Title: Rattus norvegicus A1bg, Alpha-1B-glycoprotein

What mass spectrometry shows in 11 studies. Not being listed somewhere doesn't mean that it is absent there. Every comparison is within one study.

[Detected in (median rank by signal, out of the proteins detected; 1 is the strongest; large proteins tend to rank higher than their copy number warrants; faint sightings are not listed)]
cochlea; no. 120 of 2000 (1 study)
bronchoalveolar lavage fluid; no. 63 of 470 (1 study)
muscle; no. 270 of 1400 (1 study)
trigeminal ganglion; no. 530 of 4800 (1 study)
heart primordium; no. 670 of 7200 (1 study)
primitive heart tube; no. 740 of 7100 (1 study)
neurointermediate lobe of pituitary; no. 1000 of 6800 (1 study)
tibialis anterior muscle; no. 360 of 640 (1 study)
heart; no. 1700 of 3200 (2 studies, 370 to 3000)
INS-1E cells; no. 3700 of 10000 (1 study)
frontal cortex; no. 4500 of 6700 (1 study)

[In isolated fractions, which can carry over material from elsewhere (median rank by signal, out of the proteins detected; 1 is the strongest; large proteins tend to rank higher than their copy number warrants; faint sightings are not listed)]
INS-1E cells, nucleus; no. 2300 of 9300 (1 study)
INS-1E cells, membranes; no. 2700 of 9300 (1 study)

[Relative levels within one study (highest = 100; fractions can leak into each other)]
fractions of INS-1E cells: nucleus 100, membranes 66, whole 45, cytoplasm 8

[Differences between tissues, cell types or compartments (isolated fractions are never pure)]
cytoplasm vs total lysate, in Rattus norvegicus INS-1E cells: 7.5× lower (n=3)
nucleus vs total lysate, in Rattus norvegicus INS-1E cells: 2× higher (n=3)
skeletal muscle vs liver, both fresh frozen, in Rattus norvegicus: 2.6× lower (n=4)
testis vs liver, both fresh frozen, in Rattus norvegicus: quantified only in liver frozen (n=4)